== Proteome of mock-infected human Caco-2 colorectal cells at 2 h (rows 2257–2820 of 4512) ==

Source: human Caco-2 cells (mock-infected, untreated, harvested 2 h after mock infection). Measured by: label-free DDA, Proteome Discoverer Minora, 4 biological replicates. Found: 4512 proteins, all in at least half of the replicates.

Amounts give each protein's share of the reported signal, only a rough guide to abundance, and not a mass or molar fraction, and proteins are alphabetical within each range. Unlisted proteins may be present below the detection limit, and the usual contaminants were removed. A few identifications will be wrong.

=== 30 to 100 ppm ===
- AAR2 – Protein AAR2 homolog
- AATF – Protein AATF
- ABCB6 – ATP-binding cassette sub-family B member 6
- ABCB7 – Iron-sulfur clusters transporter ABCB7, mitochondrial
- ABHD16A – Phosphatidylserine lipase ABHD16A
- ACAD11 – Acyl-CoA dehydrogenase family member 11
- ACADS – Short-chain specific acyl-CoA dehydrogenase, mitochondrial
- ACSS1 – Acetyl-coenzyme A synthetase 2-like, mitochondrial
- AK1 – Adenylate kinase isoenzyme 1
- AK6 – Adenylate kinase isoenzyme 6
- ALDH16A1 – Aldehyde dehydrogenase family 16 member A1
- ANAPC1 – Anaphase-promoting complex subunit 1
- ANAPC7 – Anaphase-promoting complex subunit 7
- APPL1 – DCC-interacting protein 13-alpha
- AQR – RNA helicase aquarius
- ARFIP2 – Arfaptin-2
- ARL1 – ADP-ribosylation factor-like protein 1
- ARL3 – ADP-ribosylation factor-like protein 3
- ARL6IP1 – ADP-ribosylation factor-like protein 6-interacting protein 1
- ARMC1 – Armadillo repeat-containing protein 1
- ARRB1 – Beta-arrestin-1
- ASH2L – Set1/Ash2 histone methyltransferase complex subunit ASH2
- ATP5IF1 – ATPase inhibitor, mitochondrial
- BAG3 – BAG family molecular chaperone regulator 3
- BAIAP2 – BAR/IMD domain-containing adapter protein 2
- BAX – Apoptosis regulator BAX
- BCAR1 – Breast cancer anti-estrogen resistance protein 1
- BCL2L1 – Bcl-2-like protein 1
- BDH1 – D-beta-hydroxybutyrate dehydrogenase, mitochondrial
- BLVRA – Biliverdin reductase A
- C2orf72 – Uncharacterized protein C2orf72
- CAB39 – Calcium-binding protein 39
- CARMIL1 – F-actin-uncapping protein LRRC16A
- CASP3 – Caspase-3
- CASP8 – Caspase-8
- CBFB – Core-binding factor subunit beta
- CCDC51 – Mitochondrial potassium channel
- CD46 – Membrane cofactor protein
- CDK5 – Cyclin-dependent kinase 5
- CDK5RAP3 – CDK5 regulatory subunit-associated protein 3
- CFAP20 – Cilia- and flagella-associated protein 20
- CHAF1B – Chromatin assembly factor 1 subunit B
- CHDH – Choline dehydrogenase, mitochondrial
- CHEK1 – Serine/threonine-protein kinase Chk1
- CHID1 – Chitinase domain-containing protein 1
- CHTOP – Chromatin target of PRMT1 protein
- CIAO2B – Cytosolic iron-sulfur assembly component 2B
- CLPP – ATP-dependent Clp protease proteolytic subunit, mitochondrial
- CLPTM1L – Lipid scramblase CLPTM1L
- CMBL – Carboxymethylenebutenolidase homolog
- COPS7A – COP9 signalosome complex subunit 7a
- COPS8 – COP9 signalosome complex subunit 8
- COX20 – Cytochrome c oxidase assembly protein COX20, mitochondrial
- CPS1 – Carbamoyl-phosphate synthase [ammonia], mitochondrial
- CRYBG2 – Beta/gamma crystallin domain-containing protein 2
- CSK – Tyrosine-protein kinase CSK
- CUL2 – Cullin-2
- CUL3 – Cullin-3
- CWC15 – Spliceosome-associated protein CWC15 homolog
- CWC27 – Spliceosome-associated protein CWC27 homolog
- DCAF13 – DDB1- and CUL4-associated factor 13
- DCDC2 – Doublecortin domain-containing protein 2
- DCTD – Deoxycytidylate deaminase
- DCTN3 – Dynactin subunit 3
- DCTN4 – Dynactin subunit 4
- DCUN1D1 – DCN1-like protein 1
- DHRS11 – Dehydrogenase/reductase SDR family member 11
- DHRS4 – Dehydrogenase/reductase SDR family member 4
- DHX29 – ATP-dependent RNA helicase DHX29
- DLG1 – Disks large homolog 1
- DNAAF10 – Dynein axonemal assembly factor 10
- DPP7 – Dipeptidyl peptidase 2
- DPP9 – Dipeptidyl peptidase 9
- EIF2B3 – Translation initiation factor eIF2B subunit gamma
- ELP1 – Elongator complex protein 1
- ENY2 – Transcription and mRNA export factor ENY2
- ESYT2 – Extended synaptotagmin-2
- EXOSC2 – Exosome complex component RRP4
- EXOSC4 – Exosome complex component RRP41
- EXOSC6 – Exosome complex component MTR3
- FAF1 – FAS-associated factor 1
- FAHD2A – Oxaloacetate tautomerase FAHD2A, mitochondrial
- FANCI – Fanconi anemia group I protein
- FASTKD5 – FAST kinase domain-containing protein 5, mitochondrial
- FDX1 – Adrenodoxin, mitochondrial
- FIP1L1 – Pre-mRNA 3'-end-processing factor FIP1
- FIS1 – Mitochondrial fission 1 protein
- FOXRED1 – FAD-dependent oxidoreductase domain-containing protein 1
- GALK2 – N-acetylgalactosamine kinase
- GATAD2A – Transcriptional repressor p66-alpha
- GDI1 – Rab GDP dissociation inhibitor alpha
- GEMIN4 – Gem-associated protein 4
- GIPC1 – PDZ domain-containing protein GIPC1
- GSDME – Gasdermin-E
- GTPBP10 – GTP-binding protein 10
- HEBP2 – Heme-binding protein 2
- HGH1 – Protein HGH1 homolog
- HTATSF1 – 17S U2 SnRNP complex component HTATSF1
- IBA57 – Iron-sulfur cluster assembly factor IBA57, mitochondrial
- IGBP1 – Immunoglobulin-binding protein 1
- INF2 – Inverted formin-2
- IPO11 – Importin-11
- IRGQ – Immunity-related GTPase family Q protein
- ISCU – Iron-sulfur cluster assembly enzyme ISCU
- ITGA6 – Integrin alpha-6
- KPNA6 – Importin subunit alpha-7
- LRRC57 – Leucine-rich repeat-containing protein 57
- LSM12 – Protein LSM12
- LSM3 – U6 snRNA-associated Sm-like protein LSm3
- LYRM4 – LYR motif-containing protein 4
- MAK16 – Protein MAK16 homolog
- MAP1S – Microtubule-associated protein 1S
- MAP2K2 – Dual specificity mitogen-activated protein kinase kinase 2
- MAP2K3 – Dual specificity mitogen-activated protein kinase kinase 3
- MAPK13 – Mitogen-activated protein kinase 13
- MCU – Calcium uniporter protein, mitochondrial
- MDC1 – Mediator of DNA damage checkpoint protein 1
- MEMO1 – Protein MEMO1
- MGME1 – Mitochondrial genome maintenance exonuclease 1
- MOB4 – MOB-like protein phocein
- MPI – Mannose-6-phosphate isomerase
- MPZL1 – Myelin protein zero-like protein 1
- MRPL21 – Large ribosomal subunit protein bL21m
- MRPL48 – Large ribosomal subunit protein mL48
- MRPL55 – Large ribosomal subunit protein mL55
- MRPS11 – Small ribosomal subunit protein uS11m
- MRPS12 – Small ribosomal subunit protein uS12m
- MRPS18B – Small ribosomal subunit protein mS40
- MTA1 – Metastasis-associated protein MTA1
- MTHFD1L – Monofunctional C1-tetrahydrofolate synthase, mitochondrial
- MVK – Mevalonate kinase
- MYO1E – Unconventional myosin-Ie
- MYO6 – Unconventional myosin-VI
- NAA25 – N-alpha-acetyltransferase 25, NatB auxiliary subunit
- NDUFAF3 – NADH dehydrogenase [ubiquinone] 1 alpha subcomplex assembly factor 3
- NDUFAF7 – Protein arginine methyltransferase NDUFAF7, mitochondrial
- NDUFS5 – NADH dehydrogenase [ubiquinone] iron-sulfur protein 5
- NGDN – Neuroguidin
- NLRP10 – NACHT, LRR and PYD domains-containing protein 10
- NOB1 – RNA-binding protein NOB1
- NOP9 – Nucleolar protein 9
- NTPCR – Cancer-related nucleoside-triphosphatase
- NUBP1 – Cytosolic Fe-S cluster assembly factor NUBP1
- NUCKS1 – Nuclear ubiquitous casein and cyclin-dependent kinase substrate 1
- NUDT9 – ADP-ribose pyrophosphatase, mitochondrial
- NUP58 – Nucleoporin p58/p45
- OGFOD1 – Prolyl 3-hydroxylase OGFOD1
- OGT – UDP-N-acetylglucosamine--peptide N-acetylglucosaminyltransferase 110 kDa subunit
- OVCA2 – Esterase OVCA2
- PAK4 – Serine/threonine-protein kinase PAK 4
- PCYT1A – Choline-phosphate cytidylyltransferase A
- PEA15 – Astrocytic phosphoprotein PEA-15
- PFDN4 – Prefoldin subunit 4
- PHAX – Phosphorylated adapter RNA export protein
- PHF5A – PHD finger-like domain-containing protein 5A
- PIGU – GPI-anchor transamidase component PIGU
- PIP4K2C – Phosphatidylinositol 5-phosphate 4-kinase type-2 gamma
- PNO1 – RNA-binding protein PNO1
- POLE3 – DNA polymerase epsilon subunit 3
- POLR1A – DNA-directed RNA polymerase I subunit RPA1
- POLR1E – DNA-directed RNA polymerase I subunit RPA49
- POLR2C – DNA-directed RNA polymerase II subunit RPB3
- PPHLN1 – Periphilin-1
- PPIL4 – Peptidyl-prolyl cis-trans isomerase-like 4
- PPP1R10 – Serine/threonine-protein phosphatase 1 regulatory subunit 10
- PPP4R1 – Serine/threonine-protein phosphatase 4 regulatory subunit 1
- PREB – Guanine nucleotide-exchange factor SEC12
- PSMG2 – Proteasome assembly chaperone 2
- PTPN2 – Tyrosine-protein phosphatase non-receptor type 2
- PUDP – Pseudouridine-5'-phosphatase
- PURA – Transcriptional activator protein Pur-alpha
- RAB11B – Ras-related protein Rab-11B
- RAB25 – Ras-related protein Rab-25
- RABGAP1 – Rab GTPase-activating protein 1
- RABL3 – Rab-like protein 3
- RBM10 – RNA-binding protein 10
- RBM22 – Pre-mRNA-splicing factor RBM22
- RBM26 – RNA-binding protein 26
- RBM42 – RNA-binding protein 42
- RCL1 – RNA 3'-terminal phosphate cyclase-like protein
- RHOG – Rho-related GTP-binding protein RhoG
- RIC8A – Chaperone Ric-8A
- RLIG1 – RNA ligase 1
- RNASEH2A – Ribonuclease H2 subunit A
- RNASEH2C – Ribonuclease H2 subunit C
- RNF20 – E3 ubiquitin-protein ligase BRE1A
- RO60 – RNA-binding protein RO60
- SAMHD1 – Deoxynucleoside triphosphate triphosphohydrolase SAMHD1
- SCAF4 – SR-related and CTD-associated factor 4
- SCD – Stearoyl-CoA desaturase
- SDHAF2 – Succinate dehydrogenase assembly factor 2, mitochondrial
- SEC23B – Protein transport protein Sec23B
- SEC61B – Protein transport protein Sec61 subunit beta
- SEPTIN8 – Septin-8
- SERPINB6 – Serpin B6
- SH3BGRL2 – SH3 domain-binding glutamic acid-rich-like protein 2
- SLC35B2 – Adenosine 3'-phospho 5'-phosphosulfate transporter 1
- SLC67A1 – Solute carrier family 67 member A1
- SLC7A7 – Y+L amino acid transporter 1
- SMAP – Small acidic protein
- SMPD4 – Sphingomyelin phosphodiesterase 4
- SNAP23 – Synaptosomal-associated protein 23
- SNX30 – Sorting nexin-30
- SPCS2 – Signal peptidase complex subunit 2
- SPCS3 – Signal peptidase complex subunit 3
- SPOUT1 – 28S rRNA (uridine-N(3))-methyltransferase
- SRP19 – Signal recognition particle 19 kDa protein
- STX7 – Syntaxin-7
- SULT1A4 – Sulfotransferase 1A4
- SURF2 – Surfeit locus protein 2
- TBC1D13 – TBC1 domain family member 13
- TBC1D4 – TBC1 domain family member 4
- TBCD – Tubulin-specific chaperone D
- TFIP11 – Tuftelin-interacting protein 11
- TGOLN2 – Trans-Golgi network integral membrane protein 2
- TIMM23B – Mitochondrial import inner membrane translocase subunit Tim23B
- TMEM205 – Transmembrane protein 205
- TMT1B – Thiol S-methyltransferase TMT1B
- TPRN – Taperin
- TRAM1 – Translocating chain-associated membrane protein 1
- TSPAN13 – Tetraspanin-13
- TSPAN6 – Tetraspanin-6
- TUBB2A – Tubulin beta-2A chain
- TUBGCP2 – Gamma-tubulin complex component 2
- TXNRD1 – Thioredoxin reductase 1, cytoplasmic
- UBA3 – NEDD8-activating enzyme E1 catalytic subunit
- UBE2G2 – Ubiquitin-conjugating enzyme E2 G2
- UBE2O – (E3-independent) E2 ubiquitin-conjugating enzyme
- UBE2V2 – Ubiquitin-conjugating enzyme E2 variant 2
- UBL4A – Ubiquitin-like protein 4A
- UBQLN1 – Ubiquilin-1
- UBXN1 – UBX domain-containing protein 1
- UBXN4 – UBX domain-containing protein 4
- UQCC2 – Ubiquinol-cytochrome c reductase complex assembly factor 2
- USP15 – Ubiquitin carboxyl-terminal hydrolase 15
- UTP6 – U3 small nucleolar RNA-associated protein 6 homolog
- VPS25 – Vacuolar protein-sorting-associated protein 25
- VPS33A – Vacuolar protein sorting-associated protein 33A
- VPS4B – Vacuolar protein sorting-associated protein 4B
- WASF2 – Actin-binding protein WASF2
- WASL – Actin nucleation-promoting factor WASL
- WDR46 – WD repeat-containing protein 46
- WDR75 – WD repeat-containing protein 75
- XPNPEP3 – Xaa-Pro aminopeptidase 3
- XRCC4 – DNA repair protein XRCC4
- ZC3H18 – Zinc finger CCCH domain-containing protein 18
- ZFPL1 – Zinc finger protein-like 1

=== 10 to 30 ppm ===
- AAMDC – Mth938 domain-containing protein
- AARSD1 – Alanyl-tRNA editing protein Aarsd1
- ABHD12 – Lysophosphatidylserine lipase ABHD12
- ABHD14B – Putative protein-lysine deacylase ABHD14B
- ABI1 – Abl interactor 1
- ACAD8 – Isobutyryl-CoA dehydrogenase, mitochondrial
- ACOX1 – Peroxisomal acyl-coenzyme A oxidase 1
- ADAM9 – Disintegrin and metalloproteinase domain-containing protein 9
- ADPGK – ADP-dependent glucokinase
- AGK – Acylglycerol kinase, mitochondrial
- AGRN – Agrin
- AHCTF1 – Protein ELYS
- ALG1 – Chitobiosyldiphosphodolichol beta-mannosyltransferase
- ALKBH5 – RNA demethylase ALKBH5
- ANKFY1 – Rabankyrin-5
- ANKRD40 – Ankyrin repeat domain-containing protein 40
- ANXA9 – Annexin A9
- ARFGEF2 – Brefeldin A-inhibited guanine nucleotide-exchange protein 2
- ARGLU1 – Arginine and glutamate-rich protein 1
- ARHGAP18 – Rho GTPase-activating protein 18
- ARHGEF16 – Rho guanine nucleotide exchange factor 16
- ARID1A – AT-rich interactive domain-containing protein 1A
- ARMCX3 – Armadillo repeat-containing X-linked protein 3
- ATAD2 – ATPase family AAA domain-containing protein 2
- ATAD3B – ATPase family AAA domain-containing protein 3B
- ATP6V0D1 – V-type proton ATPase subunit d 1
- ATP6V1F – V-type proton ATPase subunit F
- ATP6V1G1 – V-type proton ATPase subunit G 1
- B4GALT1 – Beta-1,4-galactosyltransferase 1
- BRAT1 – Integrator complex assembly factor BRAT1
- BUD23 – 18S rRNA (guanine-N(7))-methyltransferase
- CAMSAP3 – Calmodulin-regulated spectrin-associated protein 3
- CARHSP1 – Calcium-regulated heat-stable protein 1
- CARS2 – Probable cysteine--tRNA ligase, mitochondrial
- CCDC134 – Coiled-coil domain-containing protein 134
- CCDC25 – Coiled-coil domain-containing protein 25
- CDC27 – Cell division cycle protein 27 homolog
- CDCA3 – Cell division cycle-associated protein 3
- CDK6 – Cyclin-dependent kinase 6
- CDK7 – Cyclin-dependent kinase 7
- CDK9 – Cyclin-dependent kinase 9
- CFDP1 – Craniofacial development protein 1
- CHAF1A – Chromatin assembly factor 1 subunit A
- CHCHD6 – MICOS complex subunit MIC25
- CHKA – Choline kinase alpha
- CHMP1B – Charged multivesicular body protein 1b
- CHMP2B – Charged multivesicular body protein 2b
- CHMP5 – Charged multivesicular body protein 5
- CKMT1A – Creatine kinase U-type, mitochondrial
- CMTR1 – Cap-specific mRNA (nucleoside-2'-O-)-methyltransferase 1
- CNOT9 – CCR4-NOT transcription complex subunit 9
- CNPY3 – Protein canopy homolog 3
- COPS3 – COP9 signalosome complex subunit 3
- COX15 – Heme A synthase COX15
- CPSF4 – Cleavage and polyadenylation specificity factor subunit 4
- CST3 – Cystatin-C
- CTDSPL2 – CTD small phosphatase-like protein 2
- CTR9 – RNA polymerase-associated protein CTR9 homolog
- CUL4A – Cullin-4A
- CUTA – Protein CutA
- CWC22 – Pre-mRNA-splicing factor CWC22 homolog
- CWF19L1 – CWF19-like protein 1
- CZIB – CXXC motif containing zinc binding protein
- DDRGK1 – DDRGK domain-containing protein 1
- DDX28 – Probable ATP-dependent RNA helicase DDX28
- DGAT1 – Diacylglycerol O-acyltransferase 1
- DHRS7B – Dehydrogenase/reductase SDR family member 7B
- DLGAP4 – Disks large-associated protein 4
- DLGAP5 – Disks large-associated protein 5
- DOCK7 – Dedicator of cytokinesis protein 7
- DPM1 – Dolichol-phosphate mannosyltransferase subunit 1
- DPYSL3 – Dihydropyrimidinase-related protein 3
- ECE1 – Endothelin-converting enzyme 1
- ELP3 – Elongator complex protein 3
- EMC2 – ER membrane protein complex subunit 2
- EMC7 – Endoplasmic reticulum membrane protein complex subunit 7
- EMC8 – ER membrane protein complex subunit 8
- ENAH – Protein enabled homolog
- EP300 – Histone acetyltransferase p300
- EPB41L5 – Band 4.1-like protein 5
- EPS15L1 – Epidermal growth factor receptor substrate 15-like 1
- ERGIC2 – Endoplasmic reticulum-Golgi intermediate compartment protein 2
- ESF1 – ESF1 homolog
- ETHE1 – Persulfide dioxygenase ETHE1, mitochondrial
- EXOC3 – Exocyst complex component 3
- EXOC4 – Exocyst complex component 4
- EXOSC1 – Exosome complex component CSL4
- EXOSC5 – Exosome complex component RRP46
- EXOSC8 – Exosome complex component RRP43
- FAM107B – Protein FAM107B
- FAM151A – Protein FAM151A
- FAM32A – Protein FAM32A
- FAM83H – Protein FAM83H
- FARP1 – FERM, ARHGEF and pleckstrin domain-containing protein 1
- FKBP5 – Peptidyl-prolyl cis-trans isomerase FKBP5
- FMR1 – Fragile X messenger ribonucleoprotein 1
- FN3KRP – Ketosamine-3-kinase
- FUNDC2 – FUN14 domain-containing protein 2
- GALNT2 – Polypeptide N-acetylgalactosaminyltransferase 2
- GALNT6 – Polypeptide N-acetylgalactosaminyltransferase 6
- GATAD2B – Transcriptional repressor p66-beta
- GCHFR – GTP cyclohydrolase 1 feedback regulatory protein
- GCSH – Glycine cleavage system H protein, mitochondrial
- GIGYF2 – GRB10-interacting GYF protein 2
- GLRX – Glutaredoxin-1
- GMFB – Glia maturation factor beta
- GMPPB – Mannose-1-phosphate guanylyltransferase catalytic subunit beta
- GOLPH3 – Golgi phosphoprotein 3
- GOSR2 – Golgi SNAP receptor complex member 2
- GSK3B – Glycogen synthase kinase-3 beta
- GSTZ1 – Maleylacetoacetate isomerase
- GTF2F1 – General transcription factor IIF subunit 1
- GTF2H4 – General transcription factor IIH subunit 4
- GTF3C2 – General transcription factor 3C polypeptide 2
- GUSB – Beta-glucuronidase
- HBS1L – HBS1-like protein
- HCCS – Holocytochrome c-type synthase
- HMCES – Abasic site processing protein HMCES
- HMMR – Hyaluronan mediated motility receptor
- HNF4A – Hepatocyte nuclear factor 4-alpha
- HOOK1 – Protein Hook homolog 1
- HS1BP3 – HCLS1-binding protein 3
- HSPB1 – Heat shock protein beta-1
- ICAM1 – Intercellular adhesion molecule 1
- IFT25 – Intraflagellar transport protein 25 homolog
- INTS3 – Integrator complex subunit 3
- ITGB4 – Integrin beta-4
- ITSN1 – Intersectin-1
- JMJD6 – Bifunctional arginine demethylase and lysyl-hydroxylase JMJD6
- KALRN – Kalirin
- KIAA2013 – Uncharacterized protein KIAA2013
- KIF2C – Kinesin-like protein KIF2C
- L1RE1 – LINE-1 retrotransposable element ORF1 protein
- LAMTOR2 – Ragulator complex protein LAMTOR2
- LARS2 – Leucine--tRNA ligase, mitochondrial
- LDAH – Lipid droplet-associated hydrolase
- LDLR – Low-density lipoprotein receptor
- LEMD2 – LEM domain-containing protein 2
- LMAN2L – VIP36-like protein
- LPCAT3 – Lysophospholipid acyltransferase 5
- LRSAM1 – E3 ubiquitin-protein ligase LRSAM1
- LSM8 – U6 snRNA-associated Sm-like protein LSm8
- LY75 – Lymphocyte antigen 75
- LYRM7 – Complex III assembly factor LYRM7
- MAIP1 – m-AAA protease-interacting protein 1, mitochondrial
- MBD3 – Methyl-CpG-binding domain protein 3
- MBNL1 – Muscleblind-like protein 1
- MBOAT7 – Membrane-bound acylglycerophosphatidylinositol O-acyltransferase MBOAT7
- MED1 – Mediator of RNA polymerase II transcription subunit 1
- MFAP1 – Microfibrillar-associated protein 1
- MFGE8 – Lactadherin
- MORF4L1 – Mortality factor 4-like protein 1
- MPDU1 – Mannose-P-dolichol utilization defect 1 protein
- MPRIP – Myosin phosphatase Rho-interacting protein
- MRM1 – rRNA methyltransferase 1, mitochondrial
- MRM3 – rRNA methyltransferase 3, mitochondrial
- MRPL10 – Large ribosomal subunit protein uL10m
- MRPL23 – Large ribosomal subunit protein uL23m
- MRPL30 – Large ribosomal subunit protein uL30m
- MRPL32 – Large ribosomal subunit protein bL32m
- MRPS10 – Small ribosomal subunit protein uS10m
- MRPS15 – Small ribosomal subunit protein uS15m
- MRPS24 – Small ribosomal subunit protein uS3m
- MRPS33 – Small ribosomal subunit protein mS33
- MTCH1 – Mitochondrial carrier homolog 1
- MUC13 – Mucin-13
- NAGA – Alpha-N-acetylgalactosaminidase
- NDUFA12 – NADH dehydrogenase [ubiquinone] 1 alpha subcomplex subunit 12
- NDUFAF4 – NADH dehydrogenase [ubiquinone] 1 alpha subcomplex assembly factor 4
- NDUFB5 – NADH dehydrogenase [ubiquinone] 1 beta subcomplex subunit 5, mitochondrial
- NDUFB6 – NADH dehydrogenase [ubiquinone] 1 beta subcomplex subunit 6
- NDUFB9 – NADH dehydrogenase [ubiquinone] 1 beta subcomplex subunit 9
- NDUFC2 – NADH dehydrogenase [ubiquinone] 1 subunit C2
- NDUFS7 – NADH dehydrogenase [ubiquinone] iron-sulfur protein 7, mitochondrial
- NECTIN2 – Nectin-2
- NHEJ1 – Non-homologous end-joining factor 1
- NIPSNAP3A – Protein NipSnap homolog 3A
- NLE1 – Notchless protein homolog 1
- NOA1 – Nitric oxide-associated protein 1
- NOL8 – Nucleolar protein 8
- NOL9 – Polynucleotide 5'-hydroxyl-kinase NOL9
- NR2F2 – COUP transcription factor 2
- NRBP1 – Nuclear receptor-binding protein
- NUBP2 – Cytosolic Fe-S cluster assembly factor NUBP2
- NUDT16 – U8 snoRNA-decapping enzyme
- NUDT2 – Bis(5'-nucleosyl)-tetraphosphatase [asymmetrical]
- NUMB – Protein numb homolog
- OARD1 – ADP-ribose glycohydrolase OARD1
- OAS3 – 2'-5'-oligoadenylate synthase 3
- ORC2 – Origin recognition complex subunit 2
- ORC3 – Origin recognition complex subunit 3
- ORC4 – Origin recognition complex subunit 4
- OSBPL8 – Oxysterol-binding protein-related protein 8
- PAM16 – Mitochondrial import inner membrane translocase subunit TIM16
- PCID2 – PCI domain-containing protein 2
- PCIF1 – mRNA (2'-O-methyladenosine-N(6)-)-methyltransferase
- PDZD11 – PDZ domain-containing protein 11
- PEX19 – Peroxisomal biogenesis factor 19
- PFKFB2 – 6-phosphofructo-2-kinase/fructose-2,6-bisphosphatase 2
- PHF6 – PHD finger protein 6
- PHIP – PH-interacting protein
- PHYHIPL – Phytanoyl-CoA hydroxylase-interacting protein-like
- PIGK – GPI-anchor transamidase
- PIN1 – Peptidyl-prolyl cis-trans isomerase NIMA-interacting 1
- PKN2 – Serine/threonine-protein kinase N2
- PLEK2 – Pleckstrin-2
- POLD2 – DNA polymerase delta subunit 2
- POLR1G – DNA-directed RNA polymerase I subunit RPA34
- POLR2D – DNA-directed RNA polymerase II subunit RPB4
- POLR2G – DNA-directed RNA polymerase II subunit RPB7
- POP1 – Ribonucleases P/MRP protein subunit POP1
- PPFIA1 – Liprin-alpha-1
- PPFIBP1 – Liprin-beta-1
- PPP2R5E – Serine/threonine-protein phosphatase 2A 56 kDa regulatory subunit epsilon isoform
- PPP4R3A – Serine/threonine-protein phosphatase 4 regulatory subunit 3A
- PRIM1 – DNA primase small subunit
- PRORP – Mitochondrial ribonuclease P catalytic subunit
- PRPS2 – Ribose-phosphate pyrophosphokinase 2
- PRRC2B – Protein PRRC2B
- PSMD10 – 26S proteasome non-ATPase regulatory subunit 10
- RAB35 – Ras-related protein Rab-35
- RAB4A – Ras-related protein Rab-4A
- RAB5B – Ras-related protein Rab-5B
- RBM34 – RNA-binding protein 34
- RCOR1 – REST corepressor 1
- RELA – Transcription factor p65
- RER1 – Protein RER1
- RETSAT – All-trans-retinol 13,14-reductase
- RIOX2 – Ribosomal oxygenase 2
- RMDN1 – Regulator of microtubule dynamics protein 1
- RNF40 – E3 ubiquitin-protein ligase BRE1B
- ROCK1 – Rho-associated protein kinase 1
- RPL26L1 – Ribosomal protein uL24-like
- RRAS2 – Ras-related protein R-Ras2
- RRP8 – Ribosomal RNA-processing protein 8
- RSU1 – Ras suppressor protein 1
- SBNO1 – Protein strawberry notch homolog 1
- SCAMP3 – Secretory carrier-associated membrane protein 3
- SCRIB – Protein scribble homolog
- SCYL2 – SCY1-like protein 2
- SDF2L1 – Stromal cell-derived factor 2-like protein 1
- SDHC – Succinate dehydrogenase cytochrome b560 subunit, mitochondrial
- SEC24B – Protein transport protein Sec24B
- SEC62 – Translocation protein SEC62
- SETD3 – Actin-histidine N-methyltransferase
- SF3B5 – Splicing factor 3B subunit 5
- SH3BGRL3 – SH3 domain-binding glutamic acid-rich-like protein 3
- SI – Sucrase-isomaltase, intestinal
- SKIC2 – Superkiller complex protein 2
- SKP2 – S-phase kinase-associated protein 2
- SLC16A1 – Monocarboxylate transporter 1
- SLC1A3 – Excitatory amino acid transporter 1
- SLC38A2 – Sodium-coupled neutral amino acid symporter 2
- SLC39A7 – Zinc transporter SLC39A7
- SLC46A1 – Proton-coupled folate transporter
- SLK – STE20-like serine/threonine-protein kinase
- SMAD5 – Mothers against decapentaplegic homolog 5
- SMAP1 – Stromal membrane-associated protein 1
- SMARCB1 – SWI/SNF-related matrix-associated actin-dependent regulator of chromatin subfamily B member 1
- SMARCE1 – SWI/SNF-related matrix-associated actin-dependent regulator of chromatin subfamily E member 1
- SORBS1 – Sorbin and SH3 domain-containing protein 1
- SORT1 – Sortilin
- SPC24 – Kinetochore protein Spc24
- SPECC1 – Cytospin-B
- STAM – Signal transducing adapter molecule 1
- STIM1 – Stromal interaction molecule 1
- STRN – Striatin
- STX12 – Syntaxin-12
- STX3 – Syntaxin-3
- SUGP2 – SURP and G-patch domain-containing protein 2
- SUMF2 – Inactive C-alpha-formylglycine-generating enzyme 2
- SVIL – Supervillin
- TDRD7 – Tudor domain-containing protein 7
- TFB2M – Dimethyladenosine transferase 2, mitochondrial
- THEM6 – Protein THEM6
- THOC1 – THO complex subunit 1
- THOC6 – THO complex subunit 6
- TIMM9 – Mitochondrial import inner membrane translocase subunit Tim9
- TJP3 – Tight junction protein ZO-3
- TM9SF1 – Transmembrane 9 superfamily member 1
- TMED3 – Transmembrane emp24 domain-containing protein 3
- TMED5 – Transmembrane emp24 domain-containing protein 5
- TMEM11 – Transmembrane protein 11, mitochondrial
- TMEM70 – Transmembrane protein 70, mitochondrial
- TMT1A – Thiol S-methyltransferase TMT1A
- TNKS1BP1 – 182 kDa tankyrase-1-binding protein
- TNPO2 – Transportin-2
- TOLLIP – Toll-interacting protein
- TOP2B – DNA topoisomerase 2-beta
- TOR1AIP2 – Torsin-1A-interacting protein 2
- TRAF2 – TNF receptor-associated factor 2
- TRAPPC3 – Trafficking protein particle complex subunit 3
- TRMT1 – tRNA (guanine(26)-N(2))-dimethyltransferase
- TRMT1L – tRNA (guanine(27)-N(2))-dimethyltransferase
- TRNT1 – CCA tRNA nucleotidyltransferase 1, mitochondrial
- TSG101 – Tumor susceptibility gene 101 protein
- TSNAX – Translin-associated protein X
- TTC9C – Tetratricopeptide repeat protein 9C
- TXNRD2 – Thioredoxin reductase 2, mitochondrial
- UBAP2 – Ubiquitin-associated protein 2
- UBE2S – Ubiquitin-conjugating enzyme E2 S
- UBE2T – Ubiquitin-conjugating enzyme E2 T
- UCHL5 – Ubiquitin carboxyl-terminal hydrolase isozyme L5
- UCK2 – Uridine-cytidine kinase 2
- UHRF1 – E3 ubiquitin-protein ligase UHRF1
- UPB1 – Beta-ureidopropionase
- UROD – Uroporphyrinogen decarboxylase
- USP47 – Ubiquitin carboxyl-terminal hydrolase 47
- VAMP8 – Vesicle-associated membrane protein 8
- VASP – Vasodilator-stimulated phosphoprotein
- VKORC1L1 – Vitamin K epoxide reductase complex subunit 1-like protein 1
- VPS26B – Vacuolar protein sorting-associated protein 26B
- XRCC1 – DNA repair protein XRCC1
- YIPF5 – Protein YIPF5
- YTHDC1 – YTH domain-containing protein 1
- YTHDF3 – YTH domain-containing family protein 3
- ZMYND8 – MYND-type zinc finger-containing chromatin reader ZMYND8